## SLC30A9 (Proton-coupled zinc antiporter SLC30A9, mitochondrial), Homo sapiens (entries 1 to 213 of 427)

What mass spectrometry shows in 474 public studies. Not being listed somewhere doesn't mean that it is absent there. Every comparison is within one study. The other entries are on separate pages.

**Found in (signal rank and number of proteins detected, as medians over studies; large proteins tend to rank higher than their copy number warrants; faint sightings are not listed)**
* right atrial appendage: no. 300 of 3900 (1 study)
* epithelium overlying fibroblastic foci: no. 280 of 2500 (1 study)
* small airway: no. 390 of 2600 (1 study)
* soleus muscle: no. 650 of 5800 (1 study)
* proximal tubular epithelial cells: no. 1000 of 6400 (1 study)
* honeycomb cyst airway: no. 770 of 3500 (1 study)
* kidney tubules: no. 990 of 5000 (1 study)
* prefrontal cortex: no. 1400 of 8500 (1 study)
* CA1 region of hippocampus: no. 1200 of 5300 (1 study)
* skin tumor: no. 1400 of 6500 (1 study)
* left ventricle myocardium: no. 890 of 2700 (1 study)
* KCNR cells: no. 1600 of 8700 (1 study)
* MAST109 cells: no. 1700 of 8700 (1 study)
* valve interstitial cells: no. 1500 of 7600 (1 study)
* entorhinal cortex: no. 1200 of 4800 (1 study)
* Mast97 cells: no. 1700 of 8700 (1 study)
* perirhinal cortex: no. 1300 of 4900 (1 study)
* astrocytes (Homo sapiens with Human immunodeficiency virus 1 with Severe acute respiratory syndrome coronavirus 2): no. 1500 of 5600 (1 study)
* Purkinje cells: no. 1200 of 3400 (1 study)
* pancreatic neuroendocrine neoplasm: no. 1800 of 7000 (1 study)
* astrocytes: no. 1600 of 5600 (1 study)
* astrocytes (Homo sapiens with Severe acute respiratory syndrome coronavirus 2): no. 1600 of 5600 (1 study)
* differentiated neural progenitor cells: no. 1700 of 5900 (1 study)
* adrenal gland: no. 1800 of 6900 (2 studies, 1800 to 1900)
* right ventricle myocardium: no. 1200 of 2600 (1 study)
* GSC456 glioblastoma stem cells: no. 1900 of 7000 (1 study)
* left atrium: no. 1700 of 5300 (1 study)
* heart left ventricle: no. 1900 of 6800 (2 studies, 1300 to 2500)
* NCI-H1975 cells: no. 2100 of 7900 (1 study)
* high-grade glioma: no. 1600 of 4600 (1 study)
* pheochromocytoma cells: no. 1500 of 3600 (1 study)
* brainstem: no. 1600 of 4000 (1 study)
* LNCaP AI cells: no. 2100 of 6700 (1 study)
* PSN1 cells: no. 2400 of 8900 (1 study)
* prostate tumor orthograft (Homo sapiens with Mus musculus): no. 1400 of 3000 (1 study)
* Flp-In T-REx 293 cells: no. 2400 of 8300 (1 study)
* HFFF-TERT fibroblasts (Homo sapiens with Human betaherpesvirus 5): no. 2300 of 7800 (1 study)
* cerebral cortex: no. 1900 of 5500 (5 studies, 1300 to 2400)
* NB1 cells: no. 2500 of 8300 (2 studies, 2100 to 2800)
* mesenchymal stem cells: no. 2200 of 6800 (1 study)
* aortic smooth muscle cells: no. 2000 of 5300 (1 study)
* KM12C cells: no. 2300 of 6800 (1 study)
* iPSC-derived astrocytes: no. 2300 of 6800 (4 studies, 1100 to 3700)
* iPSC-derived neurons: no. 2400 of 6900 (5 studies, 1700 to 3600)
* 22Rv1 cells: no. 2300 of 6700 (3 studies, 2200 to 2800)
* nasal mucosa: no. 1800 of 4000 (1 study)
* patient-derived tumoroids: no. 2300 of 6600 (1 study)
* temporal cortex: no. 2000 of 4800 (2 studies, 1800 to 2200)
* cardiac fibroblasts: no. 1800 of 3900 (1 study)
* right atrium: no. 2100 of 5200 (2 studies, 1800 to 2400)
* differentiated neurons: no. 1700 of 3200 (1 study)
* NCI-H660 cells: no. 2900 of 9500 (1 study)
* PEO1 cells: no. 2300 of 6300 (1 study)
* colorectal cancer organoids: no. 2300 of 6200 (1 study)
* kidney tubulointerstitium: no. 2500 of 6800 (1 study)
* occipital artery: no. 2000 of 4200 (1 study)
* fibroblasts (Homo sapiens with Human betaherpesvirus 5): no. 2500 of 6900 (1 study)
* granulosa cells: no. 2100 of 4600 (2 studies, 1600 to 2500)
* midbrain organoids: no. 2400 of 6300 (1 study)
* retinal pigment epithelium: no. 2600 of 7100 (1 study)
* left ventricle: no. 2200 of 5000 (5 studies, 1300 to 2500)
* kidney cortex: no. 2100 of 4600 (2 studies, 1800 to 2400)
* induced hepatocytes: no. 2300 of 5900 (1 study)
* prostate cancer organoids: no. 2600 of 7100 (1 study)
* OV231 cells: no. 2600 of 7200 (1 study)
* SW1463 cells: no. 2900 of 8600 (1 study)
* kidney: no. 2100 of 4500 (3 studies, 1800 to 2600)
* brain: no. 2200 of 4900 (4 studies, 1000 to 2700)
* temporal artery: no. 2000 of 4200 (1 study)
* cortical organoids: no. 2200 of 4900 (3 studies, 2200 to 2300)
* DAOY cells: no. 2400 of 5900 (2 studies, 1600 to 3200)
* myocardium: no. 2500 of 6000 (1 study)
* substantia nigra: no. 2300 of 5000 (2 studies, 1900 to 2700)
* interventricular septum: no. 2400 of 5400 (1 study)
* hippocampus: no. 2200 of 4800 (3 studies, 1300 to 2700)
* thyroid: no. 1500 of 2200 (1 study)
* 1BR3-hTERT cells: no. 2800 of 7400 (1 study)
* iPSC-derived neuronal cells: no. 2800 of 7600 (1 study)
* LGG275 astrocytoma cells: no. 2400 of 5300 (1 study)
* olfactory bulb: no. 1900 of 3300 (1 study)
* pancreatic islets: no. 2500 of 5800 (2 studies, 2200 to 2700)
* craniopharyngioma: no. 2400 of 5300 (1 study)
* bile duct: no. 2200 of 4600 (1 study)
* frontal cortex: no. 2100 of 4100 (3 studies, 1500 to 4000)
* A673 cells: no. 2600 of 6300 (1 study)
* LNCaP cells: no. 2600 of 6300 (5 studies, 1400 to 4000)
* KM12 cells: no. 2400 of 5500 (2 studies, 2300 to 2600)
* ARPE-19 cells: no. 3000 of 8300 (1 study)
* VCaP cells: no. 2800 of 7100 (1 study)
* iPSC-derived macrophages: no. 2700 of 6400 (2 studies, 2200 to 3100)
* UPMM2 cells: no. 1800 of 3000 (1 study)
* iPSC-derived cardioids: no. 2200 of 4600 (1 study)
* BT-549 cells: no. 2800 of 7000 (1 study)
* heart: no. 2200 of 4300 (2 studies, 2100 to 2300)
* hepatic stellate cells: no. 2700 of 6400 (1 study)
* parietal cortex: no. 2000 of 3700 (1 study)
* dentate gyrus: no. 2400 of 4900 (1 study)
* BE(2)-C cells: no. 3000 of 7400 (1 study)
* SH-SY5Y cells: no. 3000 of 7500 (11 studies, middle half 2300 to 3500)
* hippocampal graft (Homo sapiens with Mus musculus): no. 3000 of 7600 (1 study)
* white matter: no. 2500 of 5200 (2 studies, 2000 to 3100)
* coronary artery smooth muscle cells: no. 2200 of 4000 (1 study)
* NBL-S cells: no. 2200 of 3900 (1 study)
* tumor: no. 2800 of 6200 (1 study)
* pleura: no. 2600 of 5500 (1 study)
* SK-MEL-147 cells: no. 3200 of 8000 (1 study)
* hepatocytes: no. 2500 of 5200 (2 studies, 1900 to 3200)
* iPSC-derived neural cells: no. 3200 of 8300 (1 study)
* SW620 cells: no. 3000 of 7300 (2 studies, 2800 to 3300)
* TT cells: no. 3200 of 8100 (1 study)
* temporal lobe: no. 2200 of 3800 (1 study)
* cholangiocytes: no. 3100 of 7500 (1 study)
* breast tumor: no. 2700 of 5700 (2 studies, 1700 to 3700)
* kidney tubular epithelial cells: no. 3400 of 9200 (1 study)
* melanoma: no. 3100 of 7300 (1 study)
* induced neurons: no. 3100 of 7600 (3 studies, 2900 to 3400)
* thyroid gland: no. 2300 of 4100 (2 studies, 2300 to 2400)
* N/TERT-1 keratinocytes: no. 3000 of 6900 (1 study)
* muscle-tendon tissue: no. 2000 of 3000 (1 study)
* NLF cells: no. 2200 of 3600 (1 study)
* GAMG cells: no. 3100 of 7000 (2 studies, 2900 to 3300)
* cerebellum: no. 2300 of 3800 (2 studies, 2200 to 2300)
* pancreatic cancer cells: no. 3100 of 7000 (2 studies, 3000 to 3200)
* liver: no. 2600 of 5000 (2 studies, 2300 to 2900)
* neuroblastoma cells: no. 2300 of 3800 (1 study)
* iPSC-derived endothelial cells: no. 3100 of 6700 (1 study)
* neural progenitor cells: no. 3200 of 7300 (3 studies, 3200 to 5000)
* pericytes: no. 3000 of 6500 (1 study)
* lung adenocarcinoma cells: no. 3200 of 7100 (2 studies, 2800 to 3500)
* colorectal tumor: no. 3400 of 8000 (2 studies, 2200 to 4600)
* KM12SM cells: no. 3100 of 6700 (1 study)
* lung: no. 3600 of 8800 (3 studies, 3400 to 3600)
* cardiac organoids: no. 2700 of 5100 (2 studies, 1800 to 3700)
* thoracic aorta: no. 3200 of 6800 (1 study)
* liver metastasis: no. 3200 of 7000 (1 study)
* mesangial cells: no. 3200 of 6800 (1 study)
* BLM cells: no. 3400 of 7700 (1 study)
* U-87 MG cells: no. 3400 of 7900 (2 studies, 3300 to 3500)
* THP-1 macrophages (Homo sapiens with Vaccinia virus): no. 3300 of 7200 (1 study)
* iPSC-derived midbrain dopaminergic neurons: no. 3200 of 6800 (2 studies, 3100 to 3300)
* cerebral organoids: no. 3200 of 6800 (5 studies, 2300 to 4700)
* intestinal organoid monolayers (Homo sapiens with microbial community): no. 3100 of 6300 (1 study)
* occipital cortex: no. 2400 of 3800 (1 study)
* telencephalic organoids: no. 3000 of 5900 (1 study)
* neural stem cells: no. 3600 of 8400 (2 studies, 3000 to 4200)
* LX-2 cells: no. 3400 of 7300 (2 studies, 1900 to 4900)
* colon organoids: no. 3400 of 7500 (1 study)
* premotor cortex: no. 2400 of 3700 (1 study)
* neurons: no. 3000 of 5800 (1 study)
* LS180 cells: no. 4200 of 11000 (1 study)
* MEL202 R625G-DEG cells: no. 3600 of 7900 (1 study)
* hepatic progenitor cells: no. 2300 of 3400 (1 study)
* MDA-MB-231 cells: no. 3300 of 6600 (11 studies, middle half 2900 to 3900)
* pericytes (Homo sapiens with Severe acute respiratory syndrome coronavirus 2): no. 3300 of 6500 (1 study)
* liver spheroids: no. 3100 of 5900 (1 study)
* iPSC-derived astrocytes (Homo sapiens with JC polyomavirus): no. 3500 of 7600 (1 study)
* T47D cells: no. 3300 of 6400 (2 studies, 2600 to 3900)
* mammary xenograft tumor (Homo sapiens with Mus musculus): no. 3700 of 8100 (1 study)
* MFM223 and MDA-MB-231 cells: no. 3400 of 6900 (1 study)
* jejunal enterocytes: no. 3200 of 6200 (1 study)
* VL-17A cells: no. 3200 of 6100 (1 study)
* pericytes (Homo sapiens with Human immunodeficiency virus 1 with Severe acute respiratory syndrome coronavirus 2): no. 3300 of 6500 (1 study)
* double-positive cells: no. 3100 of 5800 (1 study)
* OPM-2 cells: no. 3700 of 8100 (1 study)
* iPSC-derived cortical neurons: no. 3100 of 5500 (2 studies, 2000 to 4100)
* CD4+ T cells: no. 3700 of 7700 (2 studies, 1900 to 5400)
* HEK293T cells: no. 3500 of 7100 (17 studies, middle half 3200 to 4100)
* pancreas: no. 3300 of 6300 (2 studies, 2700 to 3900)
* iPSC-derived dopaminergic neurons: no. 3900 of 8800 (1 study)
* prostate cancer cells: no. 4100 of 9600 (1 study)
* colon goblet cells: no. 3500 of 6800 (1 study)
* bone marrow mesenchymal stem cells: no. 2700 of 4000 (1 study)
* OVSAHO cells: no. 3000 of 5000 (1 study)
* U937 cells: no. 3500 of 6800 (2 studies, 3000 to 4000)
* T-ALL cells: no. 3700 of 7500 (1 study)
* U1 cells (Homo sapiens with Human immunodeficiency virus 1): no. 3400 of 6400 (1 study)
* iPSC-derived microglia: no. 3500 of 6700 (2 studies, 2800 to 4100)
* T-REx-293 cells: no. 4000 of 8900 (1 study)
* medulloblastoma: no. 3700 of 7700 (2 studies, 3500 to 4000)
* iPSC-derived cardiomyocytes: no. 3400 of 6400 (4 studies, 3200 to 4600)
* articular chondrocytes: no. 3600 of 7200 (1 study)
* A431 cells: no. 3800 of 7900 (1 study)
* peripheral blood mononuclear cells: no. 3300 of 5900 (2 studies, 2000 to 4600)
* OVCAR-3 cells: no. 4000 of 8700 (2 studies, 2400 to 5600)
* exocrine pancreas: no. 3300 of 5800 (2 studies, 3200 to 3300)
* A549 cells (Homo sapiens with Influenza A virus): no. 4000 of 8800 (2 studies, 3400 to 4700)
* Huh7 cells (Homo sapiens with MERS coronavirus): no. 3600 of 6900 (1 study)
* ovarian carcinoma: no. 2900 of 4400 (1 study)
* THP-1 macrophages: no. 3400 of 6300 (2 studies)
* iPSC-derived retinal pigment epithelium: no. 3800 of 7600 (1 study)
* SaOS-2 cells: no. 3200 of 5400 (2 studies, 2000 to 4400)
* PC-3 cells: no. 3800 of 7500 (4 studies, 3400 to 4500)
* HT-1080 cells: no. 4000 of 8500 (2 studies, 3700 to 4400)
* SK-N-BE(2) cells: no. 3600 of 6600 (2 studies, 3300 to 3800)
* HFFF-TERT fibroblasts (Homo sapiens with human cytomegalovirus): no. 3300 of 5800 (1 study)
* SUM159PT cells: no. 3700 of 7200 (1 study)
* skin fibroblasts: no. 3800 of 7300 (2 studies, 2700 to 4900)
* fibroblasts: no. 3800 of 7300 (3 studies, 2900 to 3900)
* RC-K8 cells: no. 3900 of 7800 (1 study)
* CD4+ CAR-T cells: no. 3200 of 5100 (1 study)
* medulloblastoma tumor: no. 4000 of 8300 (1 study)
* RKO cells: no. 3800 of 7300 (2 studies, 3700 to 3900)
* HMC3 cells: no. 4000 of 8100 (2 studies, 3300 to 4700)
* bone marrow plasma cells: no. 3200 of 4900 (2 studies, 2700 to 3600)
* SW480 cells: no. 3700 of 6900 (5 studies, 3200 to 5300)
* transplanted colon organoids: no. 3100 of 4700 (1 study)
* HEK293 Flp-In cells: no. 4100 of 8400 (1 study)
* A375R cells: no. 3400 of 5600 (1 study)
* MM.1S cells: no. 3800 of 7000 (3 studies, 3400 to 4600)
* iPSC-derived cardiac cells: no. 3700 of 6800 (1 study)
* DU145 cells: no. 3600 of 6200 (2 studies, 3400 to 3800)
* microglia: no. 3900 of 7200 (1 study)
* Hs 578T cells: no. 3500 of 5800 (1 study)